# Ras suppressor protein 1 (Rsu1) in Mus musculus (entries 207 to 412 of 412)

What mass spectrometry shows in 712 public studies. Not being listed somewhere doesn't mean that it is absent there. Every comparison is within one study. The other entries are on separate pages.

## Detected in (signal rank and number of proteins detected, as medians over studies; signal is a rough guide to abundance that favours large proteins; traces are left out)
posterior presomitic mesoderm  no. 2000 of 7400 (1 study)
anterior presomitic mesoderm  no. 2000 of 7500 (1 study)
fetal liver HSPCs  no. 1400 of 3800 (1 study)
NCU10K cells  no. 1400 of 3600 (1 study)
spinal cord macrophages  no. 2100 of 8400 (1 study)
synovial fluid  no. 1000 of 2000 (1 study)
T-cell blasts  no. 1500 of 4100 (1 study)
NSC-34 cells  no. 1900 of 6300 (1 study)
activated B cells  no. 2100 of 7800 (2 studies, 1600 to 2500)
pulmonary artery smooth muscle cells  no. 1100 of 2200 (1 study)
Th17 cells  no. 1300 of 3100 (1 study)
pancreatic islets  no. 1800 of 5900 (5 studies, 1400 to 2100)
CGR8 cells  no. 1900 of 6000 (1 study)
Pfa1 cells  no. 1500 of 4100 (1 study)
medial prefrontal cortex  no. 1200 of 2400 (1 study)
B16 cells  no. 1800 of 5600 (1 study)
tibialis anterior muscle  no. 1100 of 2000 (3 studies, 380 to 1100)
pancreatic cancer organoids  no. 1700 of 5100 (1 study)
ileum  no. 960 of 1600 (3 studies, 720 to 1800)
pancreatic cancer cells  no. 2000 of 7100 (1 study)
LSK hematopoietic stem and progenitor cells  no. 950 of 1500 (1 study)
prefrontal cortex  no. 1800 of 5600 (4 studies, 1500 to 3200)
kidney cortex  no. 1000 of 1700 (2 studies, 830 to 1200)
alveolar type 2 cells  no. 1500 of 3700 (1 study)
spermatogonia  no. 1900 of 5900 (2 studies, 1500 to 2300)
embryonic cerebral cortex  no. 2000 of 6200 (2 studies, 1900 to 2100)
saliva  no. 1300 of 2700 (1 study)
hippocampal slice culture  no. 1100 of 1800 (1 study)
podocytes  no. 1900 of 5500 (2 studies, 250 to 3600)
olfactory bulb  no. 1800 of 4800 (2 studies, 1700 to 1800)
intestinal epithelial cells  no. 2200 of 7300 (1 study)
Th2 cells  no. 2200 of 7200 (2 studies, 1700 to 2700)
cerebellum  no. 2000 of 6000 (7 studies, 960 to 3000)
hepatocytes  no. 1900 of 5300 (4 studies, 600 to 2100)
cortical GFP-negative cells  no. 1700 of 3900 (2 studies, 1400 to 1900)
embryonic stem cells  no. 1900 of 4900 (26 studies, middle half 1400 to 2100)
primary hepatocytes  no. 1900 of 4900 (2 studies, 1200 to 2500)
tail tendon  no. 1300 of 2300 (1 study)
kidney abscess (Mus musculus with Staphylococcus aureus)  no. 1200 of 2100 (1 study)
type II pneumocytes  no. 1100 of 1600 (1 study)
brain  no. 2100 of 5600 (35 studies, middle half 1700 to 2500)
testis  no. 2200 of 5900 (7 studies, 1800 to 2700)
LLC cells  no. 2100 of 5500 (1 study)
midbrain  no. 2100 of 5100 (1 study)
pancreatic epithelial cells  no. 2100 of 5400 (1 study)
B cells  no. 2400 of 6800 (2 studies, 2300 to 2500)
brainstem  no. 2000 of 5000 (2 studies, 1900 to 2100)
embryo  no. 2200 of 5700 (1 study)
osteoclasts  no. 1700 of 3400 (1 study)
skeletal muscle fibers  no. 1200 of 1800 (1 study)
striatum  no. 2300 of 6100 (6 studies, 1600 to 3800)
activated splenocytes  no. 2100 of 5000 (1 study)
hippocampus  no. 2100 of 5000 (28 studies, middle half 1800 to 2700)
oocytes  no. 1900 of 3900 (2 studies, 980 to 2800)
spinal cord  no. 1700 of 3400 (4 studies, 1100 to 2900)
naive CD4+ T cells  no. 1800 of 3500 (2 studies, 1400 to 2100)
activated T cells  no. 1500 of 2300 (1 study)
bone marrow pro/pre-B cells  no. 2000 of 4200 (1 study)
cerebral cortex  no. 2400 of 6300 (11 studies, middle half 1900 to 2800)
pre-B cells  no. 1700 of 3000 (2 studies, 1500 to 1900)
head  no. 2400 of 5800 (1 study)
cortical neurons  no. 2300 of 5500 (7 studies, 1600 to 3900)
neural stem cells  no. 2000 of 4000 (3 studies, 1400 to 2000)
spleen B cells  no. 2400 of 5900 (2 studies, 2200 to 2600)
gastruloids  no. 2300 of 5000 (1 study)
blastocyst  no. 2300 of 5200 (2 studies, 1000 to 3600)
thalamus  no. 3000 of 8800 (1 study)
T cells  no. 2600 of 6800 (2 studies, 1500 to 3800)
cortical neurons (Mus musculus with West Nile virus)  no. 2300 of 4800 (1 study)
inhibitory forebrain neurons  no. 2000 of 3800 (1 study)
E0771 cells  no. 2600 of 6000 (1 study)
corpus callosum  no. 2500 of 5100 (2 studies, 2200 to 2700)
kidney medullary cells  no. 2300 of 4200 (1 study)
hypothalamus  no. 2800 of 6300 (5 studies, 1200 to 4300)
mIMCD-3 cells  no. 2500 of 5100 (2 studies, 2500 to 2600)
spleen T cells  no. 2100 of 3300 (1 study)
AML12 cells  no. 2800 of 5800 (2 studies, 2200 to 3400)
hippocampal graft (Homo sapiens with Mus musculus)  no. 3200 of 7600 (1 study)
ventral tegmental area  no. 2200 of 3200 (1 study)
lymph node T cells  no. 3200 of 7000 (1 study)
colon (Mus musculus with Citrobacter rodentium)  no. 2700 of 4700 (1 study)
Y1 cells  no. 2300 of 3400 (1 study)
lung adenocarcinoma cells  no. 3000 of 5500 (1 study)
late 2-cell embryo  no. 2900 of 5200 (2 studies, 2400 to 3400)
nucleus pulposus  no. 2700 of 4300 (1 study)
spermatocytes  no. 3600 of 7000 (1 study)
late 1-cell embryo  no. 3100 of 5200 (2 studies, 2900 to 3300)
activated CD4+ T cells  no. 3000 of 4600 (2 studies, 2800 to 3100)
retina  no. 3600 of 6700 (4 studies, 2800 to 4100)
forebrain excitatory neurons  no. 3200 of 4700 (1 study)
MII oocytes  no. 3500 of 5200 (2 studies, 3300 to 3700)
mammary xenograft tumor (Homo sapiens with Mus musculus)  no. 4900 of 8100 (1 study)
MIN6 cells  no. 5600 of 8300 (1 study)

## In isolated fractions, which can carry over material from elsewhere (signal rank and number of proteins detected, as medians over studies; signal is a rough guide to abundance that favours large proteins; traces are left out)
lung, nuclear extract  no. 220 of 7400 (1 study)
blood plasma, extracellular vesicles  no. 120 of 1100 (2 studies, 41 to 200)
brain microvessels, microvascular fragments  no. 440 of 9100 (1 study)
gonadal white adipocytes, culture medium  no. 390 of 6900 (1 study)
small intestine, extracellular vesicles  no. 150 of 900 (1 study)
mesothelial cells, cytosol  no. 380 of 4200 (1 study)
lung, soluble fraction  no. 260 of 1900 (1 study)
kidney, nuclear extract  no. 510 of 7200 (1 study)
lung, insoluble fraction  no. 280 of 2000 (1 study)
C2C12 cells, cytoplasm  no. 540 of 6900 (1 study)
lung, extracellular vesicles  no. 350 of 2600 (1 study)
astrocytes, culture medium  no. 400 of 3400 (1 study)
bone marrow neutrophils, neutrophil extracellular traps  no. 480 of 4600 (1 study)
bone marrow, cytoplasm  no. 620 of 7300 (1 study)
embryonic fibroblasts, cytoplasm  no. 340 of 2000 (1 study)
embryonic fibroblasts, chromatin gradient fraction 4  no. 360 of 1900 (1 study)
heart, mitochondria  no. 390 of 2000 (1 study)
bone marrow neutrophils, neutrophil extracellular traps (Mus musculus with SFTS virus)  no. 570 of 4200 (1 study)
heart, membranes  no. 670 of 4900 (1 study)
embryonic fibroblasts, membranes  no. 590 of 3700 (1 study)
cortical cultures, culture medium (Mus musculus with Human alphaherpesvirus 1)  no. 510 of 2600 (1 study)
cortical cultures, culture medium  no. 510 of 2500 (1 study)
dermal microvascular endothelial cells, extracellular vesicles  no. 640 of 3300 (1 study)
bone marrow, membranes  no. 1000 of 8500 (1 study)
brain endothelial cells, culture medium  no. 550 of 2000 (1 study)
T-cell blasts, T-cell immunological synaptosomes  no. 700 of 3300 (1 study)
small intestinal epithelial cells, cytosol  no. 860 of 4900 (1 study)
E0771 LM2 cells, plasma membrane  no. 710 of 3300 (1 study)
embryonic fibroblasts, chromatin gradient fraction 2  no. 550 of 1900 (1 study)
brown adipocytes, mitochondria  no. 720 of 3200 (1 study)
brain endothelial cells, extracellular vesicles  no. 970 of 4900 (1 study)
hepatic stellate cells, cytosol  no. 770 of 3100 (1 study)
brain and spinal cord, myelin  no. 1000 of 4400 (1 study)
iKras PDAC cells, OOPS organic phase  no. 830 of 2800 (1 study)
embryonic stem cells, nucleus  no. 1200 of 5400 (2 studies, 720 to 1600)
primary myoblasts, cytoplasm  no. 1100 of 3800 (1 study)
cortical neuron neurites, neurites  no. 1300 of 4500 (1 study)
liver, nuclear extract  no. 1600 of 6500 (1 study)
embryonic stem cells, chromatin  no. 1800 of 7900 (1 study)

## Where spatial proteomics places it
actin cytoskeleton  E14TG2a cells

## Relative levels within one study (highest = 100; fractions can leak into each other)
mesangial cells 100, podocytes 56, glomerular endothelial cells 29
lung 100, spleen 14, thymus 10
kidney 100, liver 88, brain 41
lung 100, stomach 63, large intestine 54, gonadal adipose tissue 45, down to brain 9
sciatic nerve 100, dorsal root ganglion 44, dorsal spinal cord 33, paw skin 25
fractions of 4T1 cells: small extracellular vesicles 100, motile vesicles 64, 2800 g pellet 41, large extracellular vesicles 35, down to blebbisomes 29

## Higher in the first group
conditioned medium of lethally irradiated mouse 3T3-J2 fibroblast feeder cells; low-quality vs standard-quality feeder layer, medium at 16 h: 2-fold (n=3)
anti-CD3-activated CD8 T cells from spleens of OT-I/Cas9 mice, expanded in culture; Tmed10 knockout vs non-targeting control sgRNA: 1.6-fold (n=6)
decellularized extracellular matrix of colon from mice; DSS colitis day 80 vs healthy: 1.7-fold (n=5)
EpCAM+ colonic epithelial cells sorted from distal colon of C57BL/6 mice; C. rodentium-attached vs non-attached cells, wild-type infection at 6 dpi: 1.5-fold (n=3)
EpCAM+ colonic epithelial cells sorted from distal colon of C57BL/6 mice; C. rodentium-attached vs non-attached cells, CRM12 infection at 6 dpi: 1.5-fold (n=3)
corpus callosum of mice; lysolecithin lesion at 14 dpi vs no injection: 1.7-fold (n=5)
cultured mouse cells with wild-type ZNG1; Beng50 vs untreated, wild-type cells: 1.9-fold (n=4)
mouse E14Tg2a embryonic stem cells; serum/LIF steady state vs 2iL ground state: 1.5-fold (n=3)
mouse E14Tg2a embryonic stem cells; 2iL to serum/LIF for 3 days vs 2iL: 1.5-fold (n=3)
mouse E14Tg2a embryonic stem cells; 2iL to serum/LIF for 7 days vs 2iL: 1.6-fold (n=3)
kidney of adult mice; unilateral ureteral obstruction vs sham operation: 1.9-fold (n=5)
mouse MIN6 pancreatic beta-cells; Tmed6 knockdown vs control: 1.7-fold (n=4)
purified monocytic myeloid-derived suppressor cells differentiated ex vivo from bone marrow of C57BL/6 mice vs ex vivo differentiated bone marrow-derived myeloid cells of C57BL/6 mice cultured in B16F0-MCSF conditioned medium; monocytic MDSC vs TAM: 3.2-fold (n=3)
sorted male germ cells from mouse testis; round spermatids vs late diplotene spermatocytes: 3.6-fold (n=3)
testis of 11-month-old male mice; human aromatase overexpression (AROM+) vs wild type: 2.6-fold (n=3)
in vitro polarised CD4+ T cells from spleen and lymph nodes of mice; HDAC1 knockout vs wild type, under classical Th2 polarisation: 1.3-fold (n=4)

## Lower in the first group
aorta arch of adult male Ldlr-/- mice; high-fat diet vs normal chow diet: 1.5-fold (n=5)
aorta segments of adult male Apoe-/- mice; angiotensin II infusion vs saline: 1.6-fold (n=48)
aorta segments of adult male Ldlr-/- mice; angiotensin II infusion vs saline: 2.1-fold (n=48)
aorta of Ldlr-deficient mice; high-fat diet vs regular chow diet, 6 months: 1.7-fold (n=4)
blood plasma of C57BL/6 (Black) mice; 5 days after Trypanosoma brucei brucei infection vs before infection, in control Black mice: 5.2-fold (n=4)
serum of mice; H. pylori gavage (4 weeks) vs water gavage: 2.2-fold (n=6)
bone marrow-derived macrophages from C57BL/6 mice differentiated in culture with M-CSF; PGN4.9 nanoadjuvant vs no nanoadjuvant, in IL-4-polarised macrophages: 3.6-fold (n=3)
primary CD4+ T cells from mice transduced with an empty vector; CD3/CD28 activation for 24 h vs non-stimulated, empty vector: 1.6-fold (n=4)
primary CD4+ T cells from mice transduced with an empty vector; CD3/CD28 activation for 48 h vs non-stimulated, empty vector: 2.2-fold (n=4)
EpCAM+ colonic epithelial cells sorted from distal colon of C57BL/6 mice; wild-type C. rodentium-attached cells (6 dpi) vs uninfected: 1.4-fold (n=3)
mouse embryonic fibroblasts and early iPSC colonies during reprogramming with Yamanaka factors; CYLD-deficient vs wild-type, day 4 of reprogramming: 1.9-fold (n=3)
mouse embryonic fibroblasts and early iPSC colonies during reprogramming with Yamanaka factors; day 3 vs day 0 of reprogramming, wild-type: 1.7-fold (n=3)
epididymal visceral white adipose tissue of mice; 4 weeks high-fat diet then 4 weeks chow vs 8 weeks regular chow: 2.4-fold (n=5)
mouse embryonic stem cell-derived gastruloids; 72 h vs 0 h: 1.7-fold (n=3)
mouse embryonic stem cell-derived gastruloids; 48 h vs 0 h: 1.7-fold (n=3)
mouse embryonic stem cell-derived gastruloids; 120 h vs 0 h: 1.5-fold (n=3)
intestinal epithelial cells isolated from the colon of mice; wild-type Citrobacter rodentium infection vs uninfected: 2.3-fold (n=2)
mini-gut organoids grown from mouse Lgr5+ intestinal stem cells in Matrigel; differentiated enterocyte-like state (Wnt inhibition with IWP-2) vs crypt-like state (Wnt stimulation with CHIR99021): 2.1-fold (n=3)
mini-gut organoids grown in Matrigel from mouse Lgr5+ intestinal stem cells; differentiated (Wnt inhibition, IWP-2) vs crypt-like (Wnt stimulation, CHIR99021): 2.1-fold (n=3)
extracellular vesicles from J774 mouse macrophage cultures; Coxiella burnetii infection vs uninfected: 1.5-fold
leukemia stem cell-enriched GFP+Kit+ bone marrow cells from mice transplanted with LSK cells transduced with an oncogene; AML1-ETO-driven vs MLL-AF9-driven leukemia: 1.7-fold (n=4)
mitochondria isolated from liver of adult C3H/HeJ mice; DEN-induced tumor vs saline-treated liver: 2.9-fold (n=8)
mitochondria isolated from liver of adult C3H/HeJ mice; DEN-induced tumor vs nontumor tissue of DEN-treated mice: 2.3-fold (n=9)
lung tissue of mice; bleomycin vs saline, in Vcan heterozygous mice: 1.9-fold (n=3)
mouse MH22a hepatoma cells; tirapazamine-resistant subline (kept in 5 µM tirapazamine) vs parental line: 1.4-fold (n=3)
naive CD4+ T cells purified from spleens of mice; 24 h activation with anti-CD3/CD28 vs resting, young mice: 1.6-fold (n=3)
superior mesenteric artery of 14-week-old mice; smooth muscle-specific LRP1 knockout vs wild type: 2-fold (n=4)

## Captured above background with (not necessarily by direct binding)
streptavidin pull-downs of biotinylated proteins from mouse im-PSC-C2 pancreatic fibroblasts; BirA*-ILK proximity labelling vs BirA* control: quantified only in ILK bait (n=3)
streptavidin pull-downs of biotinylated proteins from mouse im-PSC-C2 pancreatic fibroblasts; BirA*-PINCH proximity labelling vs BirA* control: quantified only in PINCH bait (n=3)
streptavidin pull-downs of biotinylated proteins from mouse im-PSC-C2 pancreatic fibroblasts; BirA*-α-parvin proximity labelling vs BirA* control: quantified only in α-Parvin bait (n=3)

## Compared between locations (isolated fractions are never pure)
extracellular vesicles from mouse 4T1 breast cancer cells; MoVes vs large EVs: 1.6-fold higher (n=3)
Mus musculus; brain capillary fraction vs whole brain lysate: 1.5-fold higher (n=4)
Mus musculus; isolated brain endothelial cells vs full brain tissue: 6.6-fold higher (n=4)
Mus musculus; GFP-positive interneurons vs GFP-negative cells, both from sham mice: 2.3-fold lower (n=6)
Mus musculus; GFP-positive interneurons vs GFP-negative cells, both sham: 2.8-fold lower (n=6)
Mus musculus; cTECs vs mTECs: 1.3-fold higher (n=3)
Mus musculus; distal vs proximal colon epithelium: 1.6-fold higher (n=4)
Mus musculus; kidney vs brain: 2.4-fold higher (n=2)
Mus musculus nuclear extract; kidney vs liver, ZT4: 4-fold higher (n=3)
Mus musculus nuclear extract; kidney vs liver, ZT7: 2.5-fold higher (n=3)
Mus musculus; liver vs brain: 2.1-fold higher (n=2)
Mus musculus; lung vs kidney: quantified only in lung (n=3)
Mus musculus nuclear extract; lung vs liver, ZT7: 7.4-fold higher (n=3)
Mus musculus nuclear extract; lung vs liver, ZT10: 6.6-fold higher (n=3)
Mus musculus; mesangial cells vs endothelial cells: 3.5-fold higher (n=5)
Mus musculus; podocytes vs endothelial cells: 1.9-fold higher (n=5)
Mus musculus; epithelial cell-enriched fraction vs whole jejunum tissue: 6.3-fold lower (n=9)
Mus musculus T-cell blasts; TIS vs parental cell lysate: 4.3-fold higher (n=3)
Mus musculus T-cell blasts; TIS vs parental cell lysate: 3.5-fold higher (n=3)
Mus musculus T-cell blasts; exosomes vs parental cell lysate: 2.3-fold higher (n=3)
Mus musculus; thymus vs spleen: 1.6-fold lower (n=3)